Title: unc-15 (Paramyosin), Caenorhabditis elegans [P10567]

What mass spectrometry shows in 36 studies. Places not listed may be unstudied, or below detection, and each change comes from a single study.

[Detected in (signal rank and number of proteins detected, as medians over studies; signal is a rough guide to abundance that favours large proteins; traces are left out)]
- young adult; no. 10 of 3000 (4 studies, 2 to 16)
- whole animal; no. 12 of 4300 (5 studies, 4 to 40)
- whole organism; no. 14 of 3800 (7 studies, 7 to 130)
- gravid adult; no. 25 of 3400 (1 study)
- L4 larva; no. 46 of 3800 (2 studies, 10 to 82)
- whole body; no. 54 of 4900 (10 studies, middle half 42 to 90)
- whole worm; no. 46 of 1400 (1 study)
- dauer larva; no. 86 of 3100 (1 study)
- adult worm; no. 90 of 2100 (1 study)
- whole body (Caenorhabditis elegans with Salmonella enterica); no. 42 of 320 (1 study)
- larva; no. 220 of 3300 (1 study)
- germline; no. 280 of 720 (1 study)
- gonad; no. 820 of 2500 (1 study)

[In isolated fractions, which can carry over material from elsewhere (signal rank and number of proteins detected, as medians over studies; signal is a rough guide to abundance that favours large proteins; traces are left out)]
- larva, soluble fraction; no. 15 of 790 (1 study)
- whole animal, insoluble fraction; no. 73 of 3900 (1 study)
- L4 larva, mitochondria; no. 210 of 5900 (1 study)
- whole-animal lysate, soluble fraction; no. 880 of 4000 (1 study)

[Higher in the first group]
- insoluble protein aggregates from Caenorhabditis elegans | day 6 vs day 0, wild type | 2x (n=3)

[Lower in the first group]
- whole daf-2(e1370) mutant Caenorhabditis elegans larvae | L3 larvae (exiting dauer) vs dauer larvae | 2.2x (n=3)
- polysome fraction of Caenorhabditis elegans | GCN1 mutant vs wild type, young | 1.6x (n=3)

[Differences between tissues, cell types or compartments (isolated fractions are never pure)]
- Caenorhabditis elegans | gonad vs intestine, single-worm tissue | 13x higher (n=6)

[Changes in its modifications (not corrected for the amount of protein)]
- K706 ubiquitination (diGly remnant on lysine) (P10567): whole day-5 adult Caenorhabditis elegans worms | rpn-6 RNAi vs empty-vector RNAi | 4.2x lower (n=3)
- S28 phosphorylation (P10567): L1 larvae of Caenorhabditis elegans | daf-15 knockdown vs control | 1.9x lower (n=10)